== TGGT1_240810 (Transporter) in Toxoplasma gondii ==

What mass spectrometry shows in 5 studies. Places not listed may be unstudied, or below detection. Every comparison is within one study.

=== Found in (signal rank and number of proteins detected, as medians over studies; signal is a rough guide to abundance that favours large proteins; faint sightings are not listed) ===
  tachyzoites	rank 990 of 4400 (3 studies, 950 to 1400)
  cultured cells	rank 1400 of 2600 (1 study)

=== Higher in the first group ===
  Toxoplasma gondii tachyzoites (RH dKU80 background) complemented with TgPRO, grown in human fibroblasts and isolated; 1% oxygen vs 21% oxygen, in parasites with RNA-binding-deficient TgPRO mutant: 1.4-fold (n=3)